Arhgef15 Rho guanine nucleotide exchange factor 15, Rattus norvegicus

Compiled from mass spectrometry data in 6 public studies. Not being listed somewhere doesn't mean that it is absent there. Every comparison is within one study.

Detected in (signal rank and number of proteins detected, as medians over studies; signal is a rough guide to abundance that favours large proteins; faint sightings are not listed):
  lung | no. 2800 of 7600 (2 studies, 2700 to 2900)
  glomerulus | no. 2600 of 6200 (1 study)
  heart | no. 3500 of 6500 (2 studies, 3100 to 3900)
  left ventricle | no. 3300 of 5400 (1 study)
  right ventricle | no. 3700 of 5300 (1 study)
  right atrium | no. 3900 of 5700 (1 study)
  kidney tubules | no. 4100 of 5900 (1 study)

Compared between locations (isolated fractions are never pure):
  tubules vs glomeruli, after ex vivo perifusion — Rattus norvegicus — 5.3x lower (n=3)